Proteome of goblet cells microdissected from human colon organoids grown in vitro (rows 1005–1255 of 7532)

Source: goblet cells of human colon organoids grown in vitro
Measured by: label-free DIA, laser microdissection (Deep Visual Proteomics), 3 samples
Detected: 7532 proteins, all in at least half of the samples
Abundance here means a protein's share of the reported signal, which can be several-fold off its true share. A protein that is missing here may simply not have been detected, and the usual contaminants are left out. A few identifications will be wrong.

THADA, tRNA (32-2'-O)-methyltransferase regulator THADA; 0.016%
CMC1, COX assembly mitochondrial protein homolog; 0.016%
PSMD8, 26S proteasome non-ATPase regulatory subunit 8; 0.016%
NUMA1, Nuclear mitotic apparatus protein 1; 0.016%
CRYZ, Quinone oxidoreductase; 0.016%
CXADR, Coxsackievirus and adenovirus receptor; 0.016%
CDK1, Cyclin-dependent kinase 1; 0.016%
PSMB5, Proteasome subunit beta type-5; 0.016%
EHD4, EH domain-containing protein 4; 0.016%
VAPB, Vesicle-associated membrane protein-associated protein B/C; 0.016%
ABRACL, Costars family protein ABRACL; 0.016%
GALNT7, N-acetylgalactosaminyltransferase 7; 0.016%
PCCB, Propionyl-CoA carboxylase beta chain, mitochondrial; 0.016%
PAFAH1B2, Platelet-activating factor acetylhydrolase IB subunit alpha2; 0.016%
TOMM70, Mitochondrial import receptor subunit TOM70; 0.016%
SAR1A, Small COPII coat GTPase SAR1A; 0.016%
ARFGAP2, ADP-ribosylation factor GTPase-activating protein 2; 0.016%
SMS, Spermine synthase; 0.016%
RPS6KA1, Ribosomal protein S6 kinase alpha-1; 0.016%
MTCH2, Mitochondrial carrier homolog 2; 0.016%
PSMD12, 26S proteasome non-ATPase regulatory subunit 12; 0.016%
TXNL1, Thioredoxin-like protein 1; 0.015%
SF1, Splicing factor 1; 0.015%
LTA4H, Leukotriene A-4 hydrolase; 0.015%
CHMP2A, Charged multivesicular body protein 2a; 0.015%
MCM4, DNA replication licensing factor MCM4; 0.015%
TMEM30B, Cell cycle control protein 50B; 0.015%
NDUFB8, NADH dehydrogenase [ubiquinone] 1 beta subcomplex subunit 8, mitochondrial; 0.015%
NPLOC4, Nuclear protein localization protein 4 homolog; 0.015%
ABCE1, ATP-binding cassette sub-family E member 1; 0.015%
REEP5, Receptor expression-enhancing protein 5; 0.015%
OCIAD1, OCIA domain-containing protein 1; 0.015%
HINT2, Adenosine 5'-monophosphoramidase HINT2; 0.015%
ARL6IP5, PRA1 family protein 3; 0.015%
COX6B1, Cytochrome c oxidase subunit 6B1; 0.015%
SUPT16H, FACT complex subunit SPT16; 0.015%
ESYT1, Extended synaptotagmin-1; 0.015%
GPX1, Glutathione peroxidase 1; 0.015%
DNAJA2, DnaJ homolog subfamily A member 2; 0.015%
PLCH1, 1-phosphatidylinositol 4,5-bisphosphate phosphodiesterase eta-1; 0.015%
TFRC, Transferrin receptor protein 1; 0.015%
DNAJC3, DnaJ homolog subfamily C member 3; 0.015%
HIGD1A, HIG1 domain family member 1A, mitochondrial; 0.015%
IGFBP2, Insulin-like growth factor-binding protein 2; 0.015%
NIT2, Omega-amidase NIT2; 0.015%
NDUFA10, NADH dehydrogenase [ubiquinone] 1 alpha subcomplex subunit 10, mitochondrial; 0.015%
UBE2M, NEDD8-conjugating enzyme Ubc12; 0.015%
PCYOX1, Prenylcysteine oxidase 1; 0.015%
ERP29, Endoplasmic reticulum resident protein 29; 0.015%
SOD1, Superoxide dismutase [Cu-Zn]; 0.015%
G6PD, Glucose-6-phosphate 1-dehydrogenase; 0.015%
PSMD6, 26S proteasome non-ATPase regulatory subunit 6; 0.015%
FMC1, Protein FMC1 homolog; 0.015%
TPD52, Tumor protein D52; 0.015%
OSTF1, Osteoclast-stimulating factor 1; 0.015%
STK24, Serine/threonine-protein kinase 24; 0.015%
LYPLA2, Acyl-protein thioesterase 2; 0.015%
AIMP1, Aminoacyl tRNA synthase complex-interacting multifunctional protein 1; 0.015%
ETF1, Eukaryotic peptide chain release factor subunit 1; 0.015%
NDUFB4, NADH dehydrogenase [ubiquinone] 1 beta subcomplex subunit 4; 0.015%
YARS2, Tyrosine--tRNA ligase, mitochondrial; 0.015%
ERGIC1, Endoplasmic reticulum-Golgi intermediate compartment protein 1; 0.015%
PROS1, Vitamin K-dependent protein S; 0.015%
PRPSAP2, Phosphoribosyl pyrophosphate synthase-associated protein 2; 0.015%
PPID, Peptidyl-prolyl cis-trans isomerase D; 0.015%
CSTF2, Cleavage stimulation factor subunit 2; 0.015%
MAP7, Ensconsin; 0.015%
TPR, Nucleoprotein TPR; 0.015%
MCU, Calcium uniporter protein, mitochondrial; 0.015%
AKR7A2, Aflatoxin B1 aldehyde reductase member 2; 0.015%
FKBP2, Peptidyl-prolyl cis-trans isomerase FKBP2; 0.015%
IDH3A, Isocitrate dehydrogenase [NAD] subunit alpha, mitochondrial; 0.015%
CYB5A, Cytochrome b5; 0.015%
MAPK13, Mitogen-activated protein kinase 13; 0.015%
ACSL3, Fatty acid CoA ligase Acsl3; 0.015%
FBP1, Fructose-1,6-bisphosphatase 1; 0.015%
RAB14, Ras-related protein Rab-14; 0.015%
MUC13, Mucin-13; 0.015%
WASF2, Actin-binding protein WASF2; 0.015%
HLA-B, HLA class I histocompatibility antigen, B alpha chain; 0.015%
CHPF, Chondroitin sulfate synthase 2; 0.015%
GRHPR, Glyoxylate reductase/hydroxypyruvate reductase; 0.014%
PTBP3, Polypyrimidine tract-binding protein 3; 0.014%
PPM1G, Protein phosphatase 1G; 0.014%
AP1G1, AP-1 complex subunit gamma-1; 0.014%
GLG1, Golgi apparatus protein 1; 0.014%
CTBP1, C-terminal-binding protein 1; 0.014%
FHL2, Four and a half LIM domains protein 2; 0.014%
PDLIM5, PDZ and LIM domain protein 5; 0.014%
TFAM, Transcription factor A, mitochondrial; 0.014%
HARS1, Histidine--tRNA ligase, cytoplasmic; 0.014%
GALE, UDP-glucose 4-epimerase; 0.014%
GOT1, Aspartate aminotransferase, cytoplasmic; 0.014%
RBM25, RNA-binding protein 25; 0.014%
COPE, Coatomer subunit epsilon; 0.014%
NCLN, BOS complex subunit NCLN; 0.014%
USP7, Ubiquitin carboxyl-terminal hydrolase 7; 0.014%
RPS27, Small ribosomal subunit protein eS27; 0.014%
GRB2, Growth factor receptor-bound protein 2; 0.014%
CC2D1A, Coiled-coil and C2 domain-containing protein 1A; 0.014%
CEACAM5, Cell adhesion molecule CEACAM5; 0.014%
XRN2, 5'-3' exoribonuclease 2; 0.014%
TRIM25, E3 ubiquitin/ISG15 ligase TRIM25; 0.014%
NDUFA2, NADH dehydrogenase [ubiquinone] 1 alpha subcomplex subunit 2; 0.014%
COA3, Cytochrome c oxidase assembly factor 3 homolog, mitochondrial; 0.014%
SNRNP40, U5 small nuclear ribonucleoprotein 40 kDa protein; 0.014%
ASPH, Aspartyl/asparaginyl beta-hydroxylase; 0.014%
SEPTIN11, Septin-11; 0.014%
CALD1, Caldesmon; 0.014%
PNP, Purine nucleoside phosphorylase; 0.014%
COPZ1, Coatomer subunit zeta-1; 0.014%
CYB5B, Cytochrome b5 type B; 0.014%
HIBCH, 3-hydroxyisobutyryl-CoA hydrolase, mitochondrial; 0.014%
SH3GL1, Endophilin-A2; 0.014%
PRPF6, Pre-mRNA-processing factor 6; 0.014%
AP2A1, AP-2 complex subunit alpha-1; 0.014%
UBE2D3, Ubiquitin-conjugating enzyme E2 D3; 0.014%
CHDH, Choline dehydrogenase, mitochondrial; 0.014%
LYPLA1, Acyl-protein thioesterase 1; 0.014%
EIF3H, Eukaryotic translation initiation factor 3 subunit H; 0.014%
ATP1B3, Sodium/potassium-transporting ATPase subunit beta-3; 0.014%
SRC, Proto-oncogene tyrosine-protein kinase Src; 0.014%
TAPBP, Tapasin; 0.014%
EHD1, EH domain-containing protein 1; 0.014%
EMD, Emerin; 0.014%
TNPO1, Transportin-1; 0.014%
BCKDHA, 2-oxoisovalerate dehydrogenase subunit alpha, mitochondrial; 0.014%
NMES1, Normal mucosa of esophagus-specific gene 1 protein; 0.014%
ACOT1, Acyl-coenzyme A thioesterase 1; 0.014%
PCCA, Propionyl-CoA carboxylase alpha chain, mitochondrial; 0.014%
PYCR1, Pyrroline-5-carboxylate reductase 1, mitochondrial; 0.014%
TOR4A, Torsin-4A; 0.014%
GLOD4, Glyoxalase domain-containing protein 4; 0.014%
SF3A3, Splicing factor 3A subunit 3; 0.014%
FAF2, FAS-associated factor 2; 0.014%
POLA1, DNA polymerase alpha catalytic subunit; 0.014%
CIRBP, Cold-inducible RNA-binding protein; 0.014%
STRAP, Serine-threonine kinase receptor-associated protein; 0.014%
UCHL3, Ubiquitin carboxyl-terminal hydrolase isozyme L3; 0.014%
PFDN2, Prefoldin subunit 2; 0.014%
AP2B1, AP-2 complex subunit beta; 0.014%
ABCD3, ATP-binding cassette sub-family D member 3; 0.013%
HTRA2, Serine protease HTRA2, mitochondrial; 0.013%
RETREG3, Reticulophagy regulator 3; 0.013%
CYB5R3, NADH-cytochrome b5 reductase 3; 0.013%
ATXN2L, Ataxin-2-like protein; 0.013%
PSMD5, 26S proteasome non-ATPase regulatory subunit 5; 0.013%
HMGB3, High mobility group protein B3; 0.013%
SH3BGRL3, SH3 domain-binding glutamic acid-rich-like protein 3; 0.013%
AP2M1, AP-2 complex subunit mu; 0.013%
TICAM2, TIR domain-containing adapter molecule 2; 0.013%
APMAP, Adipocyte plasma membrane-associated protein; 0.013%
NDUFB9, NADH dehydrogenase [ubiquinone] 1 beta subcomplex subunit 9; 0.013%
ACOX1, Peroxisomal acyl-coenzyme A oxidase 1; 0.013%
GSTM3, Glutathione S-transferase Mu 3; 0.013%
ADSS2, Adenylosuccinate synthetase isozyme 2; 0.013%
MAT2B, Methionine adenosyltransferase 2 subunit beta; 0.013%
DCTPP1, dCTP pyrophosphatase 1; 0.013%
UBE2I, SUMO-conjugating enzyme UBC9; 0.013%
TES, Testin; 0.013%
TRMT10C, tRNA methyltransferase 10 homolog C; 0.013%
HNRNPH2, Heterogeneous nuclear ribonucleoprotein H2; 0.013%
PRDM2, PR domain zinc finger protein 2; 0.013%
SYNE1, Nesprin-1; 0.013%
PSME3, Proteasome activator complex subunit 3; 0.013%
RBBP4, Histone-binding protein RBBP4; 0.013%
DDX46, Probable ATP-dependent RNA helicase DDX46; 0.013%
SPCS3, Signal peptidase complex subunit 3; 0.013%
PPP1CB, Serine/threonine-protein phosphatase PP1-beta catalytic subunit; 0.013%
GBE1, 1,4-alpha-glucan-branching enzyme; 0.013%
MAL2, Protein MAL2; 0.013%
SLC2A1, Solute carrier family 2, facilitated glucose transporter member 1; 0.013%
TIMM44, Mitochondrial import inner membrane translocase subunit TIM44; 0.013%
TTC38, Tetratricopeptide repeat protein 38; 0.013%
BAG6, Large proline-rich protein BAG6; 0.013%
TLK2, Serine/threonine-protein kinase tousled-like 2; 0.013%
PMM2, Phosphomannomutase 2; 0.013%
ARGLU1, Arginine and glutamate-rich protein 1; 0.013%
TMOD3, Tropomodulin-3; 0.013%
TMA7, Translation machinery-associated protein 7; 0.013%
APEH, Acylamino-acid-releasing enzyme; 0.013%
SNRPF, Small nuclear ribonucleoprotein F; 0.013%
DDX42, ATP-dependent RNA helicase DDX42; 0.013%
UBQLN1, Ubiquilin-1; 0.013%
GMPPB, Mannose-1-phosphate guanylyltransferase catalytic subunit beta; 0.013%
UQCRB, Cytochrome b-c1 complex subunit 7; 0.013%
NDUFA8, NADH dehydrogenase [ubiquinone] 1 alpha subcomplex subunit 8; 0.013%
BROX, BRO1 domain-containing protein BROX; 0.013%
CALU, Calumenin; 0.013%
ATP6V0D1, V-type proton ATPase subunit d 1; 0.013%
GORASP2, Golgi reassembly-stacking protein 2; 0.013%
XPNPEP1, Xaa-Pro aminopeptidase 1; 0.013%
GNG5, Guanine nucleotide-binding protein G(I)/G(S)/G(O) subunit gamma-5; 0.013%
ANXA13, Annexin A13; 0.013%
CYFIP1, Cytoplasmic FMR1-interacting protein 1; 0.013%
JPT1, Jupiter microtubule associated homolog 1; 0.013%
PITRM1, Presequence protease, mitochondrial; 0.013%
RPS23, Small ribosomal subunit protein uS12; 0.013%
RALA, Ras-related protein Ral-A; 0.013%
SFXN1, Sideroflexin-1; 0.013%
NDUFV3, NADH dehydrogenase [ubiquinone] flavoprotein 3, mitochondrial; 0.013%
NOP2, 28S rRNA (cytosine(4447)-C(5))-methyltransferase; 0.013%
MEMO1, Protein MEMO1; 0.013%
CISD2, CDGSH iron-sulfur domain-containing protein 2; 0.013%
UPF1, Regulator of nonsense transcripts 1; 0.013%
SAFB, Scaffold attachment factor B1; 0.013%
LSM6, U6 snRNA-associated Sm-like protein LSm6; 0.013%
VPS29, Vacuolar protein sorting-associated protein 29; 0.013%
SH3KBP1, SH3 domain-containing kinase-binding protein 1; 0.013%
FERMT1, Fermitin family homolog 1; 0.013%
M6PR, Cation-dependent mannose-6-phosphate receptor; 0.013%
PDCD10, Programmed cell death protein 10; 0.013%
PLXNB2, Plexin-B2; 0.013%
RPL32, Large ribosomal subunit protein eL32; 0.013%
CPNE1, Copine-1; 0.013%
AKR7A3, Aldo-keto reductase family 7 member A3; 0.013%
SMU1, WD40 repeat-containing protein SMU1; 0.013%
SON, Protein SON; 0.013%
SRP68, Signal recognition particle subunit SRP68; 0.013%
NUP205, Nuclear pore complex protein Nup205; 0.013%
PTGR1, Prostaglandin reductase 1; 0.013%
MYO6, Unconventional myosin-VI; 0.013%
TGFBI, Transforming growth factor-beta-induced protein ig-h3; 0.013%
SRSF11, Serine/arginine-rich splicing factor 11; 0.012%
MYDGF, Myeloid-derived growth factor; 0.012%
GET3, ATPase GET3; 0.012%
DHRS7, Dehydrogenase/reductase SDR family member 7; 0.012%
PPP1R1B, Protein phosphatase 1 regulatory subunit 1B; 0.012%
THBS4, Thrombospondin-4; 0.012%
IDE, Insulin-degrading enzyme; 0.012%
SEC16A, Protein transport protein Sec16A; 0.012%
NNT, NAD(P) transhydrogenase, mitochondrial; 0.012%
ARF6, ADP-ribosylation factor 6; 0.012%
AFG3L2, Mitochondrial inner membrane m-AAA protease component AFG3L2; 0.012%
RBM4B, RNA-binding protein 4B; 0.012%
XPO1, Exportin-1; 0.012%
AACS, Acetoacetyl-CoA synthetase; 0.012%
EFTUD2, 116 kDa U5 small nuclear ribonucleoprotein component; 0.012%
CD2AP, CD2-associated protein; 0.012%
PFDN6, Prefoldin subunit 6; 0.012%
ALDH3A2, Aldehyde dehydrogenase family 3 member A2; 0.012%
LGALS1, Galectin-1; 0.012%
UFL1, E3 UFM1-protein ligase 1; 0.012%
CMAS, N-acylneuraminate cytidylyltransferase; 0.012%
FSCN1, Fascin; 0.012%
IPO4, Importin-4; 0.012%
ATP5F1EP2, ATP synthase subunit epsilon-like protein, mitochondrial; 0.012%
NDUFS2, NADH dehydrogenase [ubiquinone] iron-sulfur protein 2, mitochondrial; 0.012%
SBDS, Ribosome maturation protein SBDS; 0.012%
PAPSS1, Bifunctional 3'-phosphoadenosine 5'-phosphosulfate synthase 1; 0.012%
COX7A2L, Cytochrome c oxidase subunit 7A2-like, mitochondrial; 0.012%